Pseudomonas putida PP_2019 – Membrane protein, putative [Q88LB6]

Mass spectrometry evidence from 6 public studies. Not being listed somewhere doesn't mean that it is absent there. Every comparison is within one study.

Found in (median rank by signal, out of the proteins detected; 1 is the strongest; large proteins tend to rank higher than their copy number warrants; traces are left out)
* cultured cells; rank 1400 of 2100 (4 studies, 1000 to 1900)

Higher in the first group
* acetate vs glucose as carbon source — Pseudomonas putida KT2440 wild-type strain cultures — 2.2× (n=3)
* glucose with acetate vs glucose alone — Pseudomonas putida KT2440 wild-type strain cultures — 2.3× (n=3)
* 1 g/L isoprenol vs glucose — Pseudomonas putida KT2440 wild-type cells carrying plasmid pTE518 — 3.1× (n=2)
* 2 g/L isoprenol vs glucose — Pseudomonas putida KT2440 wild-type cells carrying plasmid pTE518 — 3.3× (n=2)
* 24 h vs 8 h in tubes — Pseudomonas putida KT2440 engineered strain 2595 — quantified only in tube 24 h (n=3)